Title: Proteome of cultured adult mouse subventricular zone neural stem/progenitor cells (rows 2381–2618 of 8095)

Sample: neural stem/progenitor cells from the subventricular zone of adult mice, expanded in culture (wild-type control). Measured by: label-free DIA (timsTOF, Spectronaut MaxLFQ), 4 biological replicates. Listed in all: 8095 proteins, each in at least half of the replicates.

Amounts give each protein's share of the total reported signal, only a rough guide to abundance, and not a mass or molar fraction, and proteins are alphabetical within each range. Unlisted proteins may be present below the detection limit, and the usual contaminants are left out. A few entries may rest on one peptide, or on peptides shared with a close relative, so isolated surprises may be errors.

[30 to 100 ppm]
Acss1 (Acetyl-coenzyme A synthetase 2-like, mitochondrial); Actn1 (Alpha-actinin-1); Acyp1 (Acylphosphatase-1); Adam17 (Disintegrin and metalloproteinase domain-containing protein 17); Aga (N(4)-(beta-N-acetylglucosaminyl)-L-asparaginase); Agk (Acylglycerol kinase, mitochondrial); Akt1s1 (Proline-rich AKT1 substrate 1); Aldh9a1 (4-trimethylaminobutyraldehyde dehydrogenase); Alg2 (Alpha-1,3/1,6-mannosyltransferase ALG2); Amfr (E3 ubiquitin-protein ligase AMFR); Ankle2 (Ankyrin repeat and LEM domain-containing protein 2); Apeh (Acylamino-acid-releasing enzyme); Apool (MICOS complex subunit Mic27); Arhgef1 (Rho guanine nucleotide exchange factor 1); Arhgef12 (Rho guanine nucleotide exchange factor 12); Arid2 (AT-rich interactive domain-containing protein 2); Arih1 (E3 ubiquitin-protein ligase ARIH1).
Armc1 (Armadillo repeat-containing protein 1); Armc8 (Armadillo repeat-containing protein 8); Ascc3 (Activating signal cointegrator 1 complex subunit 3); Aspscr1 (Tether containing UBX domain for GLUT4); Atp6v1e1 (V-type proton ATPase subunit E 1); Basp1 (Brain acid soluble protein 1); Bri3bp (BRI3-binding protein); Cadps (Calcium-dependent secretion activator 1); Ccdc93 (Coiled-coil domain-containing protein 93); Ccnd2 (G1/S-specific cyclin-D2); Ccz1 (Vacuolar fusion protein CCZ1 homolog); Cd2ap (CD2-associated protein); Cd81 (CD81 antigen); Cdc40 (Pre-mRNA-processing factor 17); Cdc42ep1 (Cdc42 effector protein 1); Cdk2ap1 (Cyclin-dependent kinase 2-associated protein 1); Cdk5 (Cyclin-dependent kinase 5).
Cdkn1a (Cyclin-dependent kinase inhibitor 1); Chaf1a (Chromatin assembly factor 1 subunit A); Chmp5 (Charged multivesicular body protein 5); Cltb (Clathrin light chain B); Cog1 (Conserved oligomeric Golgi complex subunit 1); Cog7 (Conserved oligomeric Golgi complex subunit 7); Comt (Catechol O-methyltransferase); Cpne2 (Copine-2); Cpped1 (Serine/threonine-protein phosphatase CPPED1); Crnkl1 (Crooked neck-like protein 1); Csnk1d (Casein kinase I isoform delta); Csrp1 (Cysteine and glycine-rich protein 1); Cux1 (Homeobox protein cut-like 1); Cwc27 (Spliceosome-associated protein CWC27 homolog); Dcun1d1 (DCN1-like protein 1); Dcun1d5 (DCN1-like protein 5); Ddt (D-dopachrome decarboxylase).
Ddx51 (ATP-dependent RNA helicase DDX51); Dennd5a (DENN domain-containing protein 5A); Dhrs13 (Dehydrogenase/reductase SDR family member 13); Dhrs4 (Dehydrogenase/reductase SDR family member 4); Dicer1 (Endoribonuclease Dicer); Dmap1 (DNA methyltransferase 1-associated protein 1); Dnajb1 (DnaJ homolog subfamily B member 1); Dnajb12 (DnaJ homolog subfamily B member 12); Dnajc3 (DnaJ homolog subfamily C member 3); Dynlt1 (Dynein light chain Tctex-type 1); Edc3 (Enhancer of mRNA-decapping protein 3); Elp4 (Elongator complex protein 4); Eml1 (Echinoderm microtubule-associated protein-like 1); Eny2 (Transcription and mRNA export factor ENY2); Ero1a (ERO1-like protein alpha); Exoc1 (Exocyst complex component 1); Exoc2 (Exocyst complex component 2).
Exoc3 (Exocyst complex component 3); Exoc8 (Exocyst complex component 8); Fam136a (Protein FAM136A); Fam50a (Protein FAM50A); Fanci (Fanconi anemia group I protein homolog); Fnbp1 (Formin-binding protein 1); Fnbp1l (Formin-binding protein 1-like); Galnt7 (N-acetylgalactosaminyltransferase 7); Gba1 (Lysosomal acid glucosylceramidase); Gpkow (G-patch domain and KOW motifs-containing protein); Gpm6a (Neuronal membrane glycoprotein M6-a); Grhpr (Glyoxylate reductase/hydroxypyruvate reductase); Gripap1 (GRIP1-associated protein 1); Gss (Glutathione synthetase); Gtf2e1 (General transcription factor IIE subunit 1); Gys1 (Glycogen [starch] synthase, muscle); Has1 (Hyaluronan synthase 1).
Hccs (Holocytochrome c-type synthase); Herc4 (Probable E3 ubiquitin-protein ligase HERC4); Hpf1 (Histone PARylation factor 1); Hsf1 (Heat shock factor protein 1); Hspa2 (Heat shock-related 70 kDa protein 2); Ift140 (Intraflagellar transport protein 140 homolog); IntS13 (Integrator complex subunit 13); Ints2 (Integrator complex subunit 2); Ints5 (Integrator complex subunit 5); Ints6 (Integrator complex subunit 6); Kdm2a (Lysine-specific demethylase 2A); Kifap3 (Kinesin-associated protein 3); Kpna1 (Importin subunit alpha-5); Lclat1 (Lysocardiolipin acyltransferase 1); Lcorl (Ligand-dependent nuclear receptor corepressor-like protein); Lrrc4b (Leucine-rich repeat-containing protein 4B); Lrrc57 (Leucine-rich repeat-containing protein 57).
Lsamp (Limbic system-associated membrane protein); Lsm14a (Protein LSM14 homolog A); Lsm7 (U6 snRNA-associated Sm-like protein LSm7); Lyar (Cell growth-regulating nucleolar protein); M6pr (Cation-dependent mannose-6-phosphate receptor); Man2b1 (Lysosomal alpha-mannosidase); Mapk8ip3 (C-Jun-amino-terminal kinase-interacting protein 3); Mapkapk2 (MAP kinase-activated protein kinase 2); Mars2 (Methionine--tRNA ligase, mitochondrial); Mecr (Enoyl-[acyl-carrier-protein] reductase, mitochondrial); Mia2 (Melanoma inhibitory activity protein 2); Mid1ip1 (Mid1-interacting protein 1); Mkln1 (Muskelin); Mob1b/Mob1a (MOB kinase activator 1B); Mob4 (MOB-like protein phocein); Mospd2 (Motile sperm domain-containing protein 2); Mpdu1 (Mannose-P-dolichol utilization defect 1 protein).
Mphosph10 (U3 small nucleolar ribonucleoprotein protein MPP10); Mrpl11 (Large ribosomal subunit protein uL11m); Mrpl50 (Large ribosomal subunit protein mL50); Mrpl53 (Large ribosomal subunit protein mL53); Mrpl58 (Large ribosomal subunit protein mL62); Mrps30 (Large ribosomal subunit protein mL65); Mrps7 (Small ribosomal subunit protein uS7m); Mtcl3 (Microtubule cross-linking factor 3); Ncapd3 (Condensin-2 complex subunit D3); Ncbp2 (Nuclear cap-binding protein subunit 2); Ndc1 (Nucleoporin NDC1); Ndufa7 (NADH dehydrogenase [ubiquinone] 1 alpha subcomplex subunit 7); Ndufaf7 (Protein arginine methyltransferase NDUFAF7, mitochondrial); Ndufb5 (NADH dehydrogenase [ubiquinone] 1 beta subcomplex subunit 5, mitochondrial); Nelfe (Negative elongation factor E); Nfu1 (NFU1 iron-sulfur cluster scaffold homolog, mitochondrial); Nipsnap1 (Protein NipSnap homolog 1).
Notch1 (Neurogenic locus notch homolog protein 1); Nova2 (RNA-binding protein Nova-2); Nptn (Neuroplastin); Nrcam (Neuronal cell adhesion molecule); Nup43 (Nucleoporin Nup43); Nup62 (Nuclear pore glycoprotein p62); Osbp (Oxysterol-binding protein 1); Ostf1 (Osteoclast-stimulating factor 1); Otud6b (Deubiquitinase OTUD6B); P10404 (MLV-related proviral Env polyprotein); Pak1ip1 (p21-activated protein kinase-interacting protein 1); Pdcl3 (Phosducin-like protein 3); Pde2a (cGMP-dependent 3',5'-cyclic phosphodiesterase); Pdia5 (Protein disulfide-isomerase A5); Phf2 (Lysine-specific demethylase PHF2); Phyhipl (Phytanoyl-CoA hydroxylase-interacting protein-like); Pik3r4 (Phosphoinositide 3-kinase regulatory subunit 4).
Pip4p2 (Type 2 phosphatidylinositol 4,5-bisphosphate 4-phosphatase); Plcd1 (1-phosphatidylinositol 4,5-bisphosphate phosphodiesterase delta-1); Polr2e (DNA-directed RNA polymerases I, II, and III subunit RPABC1); Ppie (Peptidyl-prolyl cis-trans isomerase E); Ppm1e (Protein phosphatase 1E); Ppm1f (Protein phosphatase 1F); Ppp1r12c (Protein phosphatase 1 regulatory subunit 12C); Ppp1r18 (Phostensin); Ppwd1 (Peptidylprolyl isomerase domain and WD repeat-containing protein 1); Prmt3 (Protein arginine N-methyltransferase 3); Prpf38a (Pre-mRNA-splicing factor 38A); Pus10 (tRNA pseudouridine synthase Pus10); Pwp2 (Periodic tryptophan protein 2 homolog); Q91V76 (Ester hydrolase C11orf54 homolog); Qdpr (Dihydropteridine reductase); Rab35 (Ras-related protein Rab-35); Raf1 (RAF proto-oncogene serine/threonine-protein kinase).
Rap1b (Ras-related protein Rap-1b); Rars2 (Probable arginine--tRNA ligase, mitochondrial); Rnaseh2c (Ribonuclease H2 subunit C); Rpp30 (Ribonuclease P protein subunit p30); Rrp1 (Ribosomal RNA processing protein 1 homolog A); Sars2 (Serine--tRNA ligase, mitochondrial); Scamp3 (Secretory carrier-associated membrane protein 3); Scd2 (Stearoyl-CoA desaturase 2); Sec24a (Protein transport protein Sec24A); Sec61a2 (Protein transport protein Sec61 subunit alpha isoform 2); Septin5 (Septin-5); Setd7 (Histone-lysine N-methyltransferase SETD7); Sf3a2 (Splicing factor 3A subunit 2); Sf3b6 (Splicing factor 3B subunit 6); Slc2a1 (Solute carrier family 2, facilitated glucose transporter member 1); Slc35b2 (Adenosine 3'-phospho 5'-phosphosulfate transporter 1); Slc4a7 (Sodium bicarbonate cotransporter 3).
Smarcal1 (SWI/SNF-related matrix-associated actin-dependent regulator of chromatin subfamily A-like protein 1); Smpd2 (Sphingomyelin phosphodiesterase 2); Specc1 (Cytospin-B); Sptlc1 (Serine palmitoyltransferase 1); Srbd1 (S1 RNA-binding domain-containing protein 1); Srp9 (Signal recognition particle 9 kDa protein); Srpra (Signal recognition particle receptor subunit alpha); Srrm1 (Serine/arginine repetitive matrix protein 1); Stk24 (Serine/threonine-protein kinase 24); Stxbp3 (Syntaxin-binding protein 3); Tab1 (TGF-beta-activated kinase 1 and MAP3K7-binding protein 1); Taco1 (Translational activator of cytochrome c oxidase 1); Tars3 (Threonine--tRNA ligase 2, cytoplasmic); Tbc1d9b (TBC1 domain family member 9B); Tbcc (Tubulin-specific chaperone C); Tbl2 (Transducin beta-like protein 2); Tex10 (Testis-expressed protein 10).
Tfam (Transcription factor A, mitochondrial); Thumpd1 (THUMP domain-containing protein 1); Timm10 (Mitochondrial import inner membrane translocase subunit Tim10); Tjp2 (Tight junction protein 2); Tk1 (Thymidine kinase, cytosolic); Tle4 (Transducin-like enhancer protein 4); Tmtc3 (Protein O-mannosyl-transferase TMTC3); Tollip (Toll-interacting protein); Topbp1 (DNA topoisomerase 2-binding protein 1); Tor1aip2 (Torsin-1A-interacting protein 2); Trip13 (Pachytene checkpoint protein 2 homolog); Trmt5 (tRNA (guanine(37)-N(1))-methyltransferase); Ttc27 (Tetratricopeptide repeat protein 27); Txn2 (Thioredoxin, mitochondrial); Txndc9 (Thioredoxin domain-containing protein 9); Txnrd2 (Thioredoxin reductase 2, mitochondrial); Uaca (Uveal autoantigen with coiled-coil domains and ankyrin repeats).
Ube2a (Ubiquitin-conjugating enzyme E2 A); Ubqln4 (Ubiquilin-4); Ubr2 (E3 ubiquitin-protein ligase UBR2); Ubxn6 (UBX domain-containing protein 6); Ubxn7 (UBX domain-containing protein 7); Upf2 (Regulator of nonsense transcripts 2); Usp34 (Ubiquitin carboxyl-terminal hydrolase 34); Utp6 (U3 small nucleolar RNA-associated protein 6 homolog); Vamp2 (Vesicle-associated membrane protein 2); Virma (Protein virilizer homolog); Vps51 (Vacuolar protein sorting-associated protein 51 homolog); Vps52 (Vacuolar protein sorting-associated protein 52 homolog); Vrk3 (Serine/threonine-protein kinase VRK3); Vta1 (Vacuolar protein sorting-associated protein VTA1 homolog); Wiz (Protein Wiz); Ythdf2 (YTH domain-containing family protein 2); Zc3h4 (Zinc finger CCCH domain-containing protein 4).